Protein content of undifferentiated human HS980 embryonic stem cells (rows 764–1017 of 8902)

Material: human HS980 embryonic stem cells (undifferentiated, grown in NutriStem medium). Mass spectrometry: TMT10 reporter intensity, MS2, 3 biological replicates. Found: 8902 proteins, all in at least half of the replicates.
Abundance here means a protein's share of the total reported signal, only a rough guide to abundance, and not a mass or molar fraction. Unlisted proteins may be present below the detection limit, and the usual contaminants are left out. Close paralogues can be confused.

FLII (Protein flightless-1 homolog): 0.03%; PUM1 (Pumilio homolog 1): 0.03%; SAMM50 (Sorting and assembly machinery component 50 homolog): 0.03%; RBM10 (RNA-binding protein 10): 0.03%; CDC37 (Hsp90 co-chaperone Cdc37): 0.03%; RPL28 (Large ribosomal subunit protein eL28): 0.03%; NUP155 (Nuclear pore complex protein Nup155): 0.03%; RAB3GAP1 (Rab3 GTPase-activating protein catalytic subunit): 0.03%; WASHC2A (WASH complex subunit 2A): 0.03%.
RPS6KA1 (Ribosomal protein S6 kinase alpha-1): 0.03%; MAPRE1 (Microtubule-associated protein RP/EB family member 1): 0.03%; NAP1L1 (Nucleosome assembly protein 1-like 1): 0.03%; HDGFL2 (Hepatoma-derived growth factor-related protein 2): 0.03%; ZC3H18 (Zinc finger CCCH domain-containing protein 18): 0.03%; KNTC1 (Kinetochore-associated protein 1): 0.03%; LIG1 (DNA ligase 1): 0.03%; CIT (Citron Rho-interacting kinase): 0.03%; FTSJ3 (pre-rRNA 2'-O-ribose RNA methyltransferase FTSJ3): 0.03%.
SAP18 (Histone deacetylase complex subunit SAP18): 0.03%; SNW1 (SNW domain-containing protein 1): 0.03%; YLPM1 (YLP motif-containing protein 1): 0.03%; POR (NADPH--cytochrome P450 reductase): 0.03%; PTPN23 (Tyrosine-protein phosphatase non-receptor type 23): 0.03%; RALY (RNA-binding protein Raly): 0.03%; EML4 (Echinoderm microtubule-associated protein-like 4): 0.03%; RPS15A (Small ribosomal subunit protein uS8): 0.03%; GLUD1 (Glutamate dehydrogenase 1, mitochondrial): 0.03%.
ETF1 (Eukaryotic peptide chain release factor subunit 1): 0.03%; JARID2 (Protein Jumonji): 0.03%; SH3GL1 (Endophilin-A2): 0.03%; MTA1 (Metastasis-associated protein MTA1): 0.03%; RNF213 (E3 ubiquitin-protein ligase RNF213): 0.03%; SMARCA1 (SWI/SNF-related matrix-associated actin-dependent regulator of chromatin subfamily A member 1): 0.029%; PDAP1 (28 kDa heat- and acid-stable phosphoprotein): 0.029%; NUP107 (Nuclear pore complex protein Nup107): 0.029%; ERP29 (Endoplasmic reticulum resident protein 29): 0.029%.
DHCR24 (Delta(24)-sterol reductase): 0.029%; EIF3M (Eukaryotic translation initiation factor 3 subunit M): 0.029%; SNRNP70 (U1 small nuclear ribonucleoprotein 70 kDa): 0.029%; LASP1 (LIM and SH3 domain protein 1): 0.029%; PPP5C (Serine/threonine-protein phosphatase 5): 0.029%; CDK11B (Cyclin-dependent kinase 11B): 0.029%; CLASP1 (CLIP-associating protein 1): 0.029%; LYAR (Cell growth-regulating nucleolar protein): 0.029%; RPS20 (Small ribosomal subunit protein uS10): 0.029%.
FANCI (Fanconi anemia group I protein): 0.029%; RSF1 (Remodeling and spacing factor 1): 0.029%; DRG1 (Developmentally-regulated GTP-binding protein 1): 0.029%; VRK1 (Serine/threonine-protein kinase VRK1): 0.029%; SH3PXD2B (SH3 and PX domain-containing protein 2B): 0.029%; DLD (Dihydrolipoyl dehydrogenase, mitochondrial): 0.029%; CALM3/CALM2/CALM1 (Calmodulin-3): 0.029%; FH (Fumarate hydratase, mitochondrial): 0.029%; OGDH (2-oxoglutarate dehydrogenase complex component E1): 0.029%.
POLD1 (DNA polymerase delta catalytic subunit): 0.029%; RBM4 (RNA-binding protein 4): 0.029%; DYNC1LI1 (Cytoplasmic dynein 1 light intermediate chain 1): 0.029%; ACTR2 (Actin-related protein 2): 0.029%; IARS2 (Isoleucine--tRNA ligase, mitochondrial): 0.029%; MYO18A (Unconventional myosin-XVIIIa): 0.029%; ZMYM3 (Zinc finger MYM-type protein 3): 0.029%; TRA2B (Transformer-2 protein homolog beta): 0.029%; SKIC3 (Superkiller complex protein 3): 0.029%.
DNAJA2 (DnaJ homolog subfamily A member 2): 0.029%; LMO7 (LIM domain only protein 7): 0.029%; AKR1A1 (Aldo-keto reductase family 1 member A1): 0.029%; RBM17 (Splicing factor 45): 0.029%; SPART (Spartin): 0.029%; PAFAH1B1 (Platelet-activating factor acetylhydrolase IB subunit beta): 0.029%; STAT1 (Signal transducer and activator of transcription 1-alpha/beta): 0.029%; SRP14 (Signal recognition particle 14 kDa protein): 0.029%; ATP6V1A (V-type proton ATPase catalytic subunit A): 0.029%.
RRS1 (Ribosome biogenesis regulatory protein homolog): 0.029%; EIF3D (Eukaryotic translation initiation factor 3 subunit D): 0.029%; GNAI2 (Guanine nucleotide-binding protein G(i) subunit alpha-2): 0.029%; ADSL (Adenylosuccinate lyase): 0.029%; RPS21 (Small ribosomal subunit protein eS21): 0.029%; PKP2 (Plakophilin-2): 0.029%; PARN (Poly(A)-specific ribonuclease PARN): 0.029%; ARPC1A (Actin related protein 2/3 complex subunit 1A): 0.029%; PDLIM1 (PDZ and LIM domain protein 1): 0.029%.
CPNE3 (Copine-3): 0.029%; MYEF2 (Myelin expression factor 2): 0.029%; PES1 (Pescadillo homolog): 0.029%; PTGES3 (Prostaglandin E synthase 3): 0.029%; CLPX (ATP-dependent clpX-like chaperone, mitochondrial): 0.029%; STMN1 (Stathmin): 0.029%; ELOA (Elongin-A): 0.029%; ZFR (Zinc finger RNA-binding protein): 0.028%; RPL13A (Large ribosomal subunit protein uL13): 0.028%.
MDC1 (Mediator of DNA damage checkpoint protein 1): 0.028%; RTN4 (Reticulon-4): 0.028%; SUGT1 (Protein SGT1 homolog): 0.028%; FUS (RNA-binding protein FUS): 0.028%; JMJD1C (Probable JmjC domain-containing histone demethylation protein 2C): 0.028%; SNRPD2 (Small nuclear ribonucleoprotein Sm D2): 0.028%; ACAA2 (3-ketoacyl-CoA thiolase, mitochondrial): 0.028%; PEDS1-UBE2V1 (HCG2044781): 0.028%; LTN1 (E3 ubiquitin-protein ligase listerin): 0.028%.
APEH (Acylamino-acid-releasing enzyme): 0.028%; PCM1 (Pericentriolar material 1 protein): 0.028%; PRRC2B (Protein PRRC2B): 0.028%; GNL2 (Nucleolar GTP-binding protein 2): 0.028%; CHCHD3 (MICOS complex subunit MIC19): 0.028%; MTA2 (Metastasis-associated protein MTA2): 0.028%; GOLGA3 (Golgin subfamily A member 3): 0.028%; RPL12 (Large ribosomal subunit protein uL11): 0.028%; POLA1 (DNA polymerase alpha catalytic subunit): 0.028%.
LRRFIP1 (Leucine-rich repeat flightless-interacting protein 1): 0.028%; APP (Amyloid-beta precursor protein): 0.028%; RPS25 (Small ribosomal subunit protein eS25): 0.028%; PSMA5 (Proteasome subunit alpha type-5): 0.028%; IWS1 (Protein IWS1 homolog): 0.028%; GSR (Glutathione reductase, mitochondrial): 0.028%; SNX2 (Sorting nexin-2): 0.028%; ESYT1 (Extended synaptotagmin-1): 0.028%; FDPS (Farnesyl pyrophosphate synthase): 0.028%.
KDM1A (Lysine-specific histone demethylase 1A): 0.028%; CDK1 (Cyclin-dependent kinase 1): 0.028%; ACTR3 (Actin-related protein 3): 0.028%; PSMD12 (26S proteasome non-ATPase regulatory subunit 12): 0.028%; ALDH9A1 (4-trimethylaminobutyraldehyde dehydrogenase): 0.028%; MYL6 (Myosin light polypeptide 6): 0.028%; RFC1 (Replication factor C subunit 1): 0.028%; MAN2A1 (Alpha-mannosidase 2): 0.028%; GLDC (Glycine dehydrogenase (decarboxylating), mitochondrial): 0.028%.
ABCF3 (ATP-binding cassette sub-family F member 3): 0.028%; TBL3 (Transducin beta-like protein 3): 0.028%; CHD8 (Chromodomain-helicase-DNA-binding protein 8): 0.028%; HSD17B10 (3-hydroxyacyl-CoA dehydrogenase type-2): 0.027%; PDS5B (Sister chromatid cohesion protein PDS5 homolog B): 0.027%; KPNA6 (Importin subunit alpha-7): 0.027%; PSMA4 (Proteasome subunit alpha type-4): 0.027%; RPS24 (Small ribosomal subunit protein eS24): 0.027%; PSMA3 (Proteasome subunit alpha type-3): 0.027%.
FEN1 (Flap endonuclease 1): 0.027%; DDX39B (Spliceosome RNA helicase DDX39B): 0.027%; RRM2 (Ribonucleoside-diphosphate reductase subunit M2): 0.027%; THOP1 (Thimet oligopeptidase): 0.027%; AKAP9 (A-kinase anchor protein 9): 0.027%; OAT (Ornithine aminotransferase, mitochondrial): 0.027%; SRSF3 (Serine/arginine-rich splicing factor 3): 0.027%; SNX5 (Sorting nexin-5): 0.027%; COL1A2 (Collagen alpha-2(I) chain): 0.027%.
ATP2B4 (Plasma membrane calcium-transporting ATPase 4): 0.027%; CLIC4 (Chloride intracellular channel protein 4): 0.027%; ZC3HAV1 (Zinc finger CCCH-type antiviral protein 1): 0.027%; LRP2 (Low-density lipoprotein receptor-related protein 2): 0.027%; CS (Citrate synthase, mitochondrial): 0.027%; IGF2BP2 (Insulin-like growth factor 2 mRNA-binding protein 2): 0.027%; TRIP11 (Thyroid receptor-interacting protein 11): 0.027%; MOB4 (MOB-like protein phocein): 0.027%; KIF5C (Kinesin heavy chain isoform 5C): 0.027%.
PLK1 (Serine/threonine-protein kinase PLK1): 0.027%; AIFM1 (Apoptosis-inducing factor 1, mitochondrial): 0.027%; DLST (Dihydrolipoyllysine-residue succinyltransferase component of 2-oxoglutarate dehydrogenase complex, mitochondrial): 0.027%; CELF1 (CUGBP Elav-like family member 1): 0.027%; LSS (Lanosterol synthase): 0.027%; NCAPG (Condensin complex subunit 3): 0.027%; CXADR (Coxsackievirus and adenovirus receptor): 0.027%; ALDH1B1 (Aldehyde dehydrogenase X, mitochondrial): 0.027%; USP10 (Ubiquitin carboxyl-terminal hydrolase 10): 0.027%.
MAP4K4 (non-specific serine/threonine protein kinase): 0.027%; PSMA7 (Proteasome subunit alpha type-7): 0.027%; AFG3L2 (Mitochondrial inner membrane m-AAA protease component AFG3L2): 0.027%; ORC2 (Origin recognition complex subunit 2): 0.027%; PTK7 (Inactive tyrosine-protein kinase 7): 0.026%; EEF1B2 (Elongation factor 1-beta): 0.026%; LRPAP1 (Alpha-2-macroglobulin receptor-associated protein): 0.026%; ALPL (Alkaline phosphatase, tissue-nonspecific isozyme): 0.026%; RPL23 (Large ribosomal subunit protein uL14): 0.026%.
PHF3 (PHD finger protein 3): 0.026%; SCFD1 (Sec1 family domain-containing protein 1): 0.026%; NDC80 (Kinetochore protein NDC80 homolog): 0.026%; PCNP (PEST proteolytic signal-containing nuclear protein): 0.026%; STAG2 (Cohesin subunit SA-2): 0.026%; U2AF2 (Splicing factor U2AF 65 kDa subunit): 0.026%; RPL37A (Large ribosomal subunit protein eL43): 0.026%; RBM39 (RNA-binding protein 39): 0.026%; UTP15 (U3 small nucleolar RNA-associated protein 15 homolog): 0.026%.
H2AC25/H2AC7/H2AC4 (Histone H2A type 3): 0.026%; RPL34 (Large ribosomal subunit protein eL34): 0.026%; TXNRD1 (Thioredoxin reductase 1, cytoplasmic): 0.026%; SIN3A (Paired amphipathic helix protein Sin3a): 0.026%; SEPTIN11 (Septin-11): 0.026%; SGTA (Small glutamine-rich tetratricopeptide repeat-containing protein alpha): 0.026%; STRBP (Spermatid perinuclear RNA-binding protein): 0.026%; CORO1C (Coronin-1C): 0.026%; OGT (UDP-N-acetylglucosamine--peptide N-acetylglucosaminyltransferase 110 kDa subunit): 0.026%.
TWF2 (Twinfilin-2): 0.026%; SUCLA2 (Succinate--CoA ligase [ADP-forming] subunit beta, mitochondrial): 0.026%; PRP4K (Serine/threonine-protein kinase PRP4 homolog): 0.026%; KIF15 (Kinesin-like protein KIF15): 0.026%; TNC (Tenascin): 0.026%; HMGB2 (High mobility group protein B2): 0.026%; MYO9B (Unconventional myosin-IXb): 0.026%; PTMA (Prothymosin alpha): 0.026%; RPL14 (Large ribosomal subunit protein eL14): 0.026%.
MICAL1 ([F-actin]-monooxygenase MICAL1): 0.026%; CLINT1 (Clathrin interactor 1): 0.026%; TPD52L2 (Tumor protein D54): 0.026%; BZW2 (eIF5-mimic protein 1): 0.026%; PPL (Periplakin): 0.026%; U2SURP (U2 snRNP-associated SURP motif-containing protein): 0.026%; ACAT1 (Acetyl-CoA acetyltransferase, mitochondrial): 0.026%; MCMBP (Mini-chromosome maintenance complex-binding protein): 0.026%; WDR3 (WD repeat-containing protein 3): 0.026%.
LGALS1 (Galectin-1): 0.026%; ELAVL1 (ELAV-like protein 1): 0.026%; HMGB3 (High mobility group protein B3): 0.026%; UTP6 (U3 small nucleolar RNA-associated protein 6 homolog): 0.026%; SUGP2 (SURP and G-patch domain-containing protein 2): 0.026%; RPS15 (Small ribosomal subunit protein uS19): 0.026%; PCBP2 (Poly(rC) binding protein 2): 0.025%; PLIN3 (Perilipin-3): 0.025%; PPAT (Amidophosphoribosyltransferase): 0.025%.
AGPS (Alkyldihydroxyacetonephosphate synthase, peroxisomal): 0.025%; SNRPA (U1 small nuclear ribonucleoprotein A): 0.025%; PSPC1 (Paraspeckle component 1): 0.025%; SEC23A (Protein transport protein Sec23A): 0.025%; ZC3H14 (Zinc finger CCCH domain-containing protein 14): 0.025%; SIRT1 (NAD-dependent protein deacetylase sirtuin-1): 0.025%; SEC24C (Protein transport protein Sec24C): 0.025%; VDAC3 (Non-selective voltage-gated ion channel VDAC3): 0.025%; AGL (Glycogen debranching enzyme): 0.025%.
CDC73 (Parafibromin): 0.025%; PRRC2A (Protein PRRC2A): 0.025%; PRDX4 (Peroxiredoxin-4): 0.025%; GTF3C4 (General transcription factor 3C polypeptide 4): 0.025%; NSFL1C (NSFL1 cofactor p47): 0.025%; CPD (Carboxypeptidase D): 0.025%; ASPH (Aspartyl/asparaginyl beta-hydroxylase): 0.025%; SEC63 (Translocation protein SEC63 homolog): 0.025%; ZMYM2 (Zinc finger MYM-type protein 2): 0.025%.
HBS1L (HBS1-like protein): 0.025%; KIF23 (Kinesin-like protein KIF23): 0.025%; PTPN1 (Tyrosine-protein phosphatase non-receptor type 1): 0.025%; NIPBL (Nipped-B-like protein): 0.025%; TTLL12 (Tubulin--tyrosine ligase-like protein 12): 0.025%; PFKL (ATP-dependent 6-phosphofructokinase, liver type): 0.025%; SPAG9 (C-Jun-amino-terminal kinase-interacting protein 4): 0.025%; NAMPT (Nicotinamide phosphoribosyltransferase): 0.025%; RHOA (Transforming protein RhoA): 0.025%.
DDX52 (Probable ATP-dependent RNA helicase DDX52): 0.025%; CCDC47 (PAT complex subunit CCDC47): 0.025%; PRPF4 (U4/U6 small nuclear ribonucleoprotein Prp4): 0.025%; COPG2 (Coatomer subunit gamma-2): 0.025%; HMGN3 (High mobility group nucleosome-binding domain-containing protein 3): 0.025%; LAMA1 (Laminin subunit alpha-1): 0.025%; PAPOLA (Poly(A) polymerase alpha): 0.025%; BRD4 (Bromodomain-containing protein 4): 0.025%; AP2M1 (AP-2 complex subunit mu): 0.025%.
DHX36 (ATP-dependent DNA/RNA helicase DHX36): 0.025%; CYP51A1 (Lanosterol 14-alpha demethylase): 0.025%.